# CELE_F22E5.1 Uncharacterized protein, Caenorhabditis elegans

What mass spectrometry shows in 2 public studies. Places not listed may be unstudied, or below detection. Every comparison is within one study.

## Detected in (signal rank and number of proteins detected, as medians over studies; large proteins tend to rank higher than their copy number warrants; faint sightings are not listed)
intestine; #1200 of 2100 (1 study)

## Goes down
whole adult Caenorhabditis elegans worms fed E. coli HT115 | adult day 12 vs adult day 2, both control RNAi | 3.6x (n=5)

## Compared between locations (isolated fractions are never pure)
Caenorhabditis elegans | gonad vs intestine, single-worm tissue | quantified only in intestine, 1 worm (n=6)
Caenorhabditis elegans | gonad vs intestine, tissue pooled from five worms | quantified only in intestine, 5 worms (n=4)